== CTHT_0053160 (Putative nuclear fusion protein), Chaetomium thermophilum ==

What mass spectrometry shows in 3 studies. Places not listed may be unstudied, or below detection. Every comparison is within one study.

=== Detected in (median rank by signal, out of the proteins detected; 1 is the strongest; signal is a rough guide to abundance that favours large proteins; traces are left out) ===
mycelium | no. 1800 of 3700 (1 study)
cultured cells | no. 2100 of 5000 (1 study)

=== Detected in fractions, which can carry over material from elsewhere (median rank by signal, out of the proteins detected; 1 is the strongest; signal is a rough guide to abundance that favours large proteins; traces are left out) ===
cultured cells, high-molecular-weight SEC fractions | no. 510 of 3000 (1 study)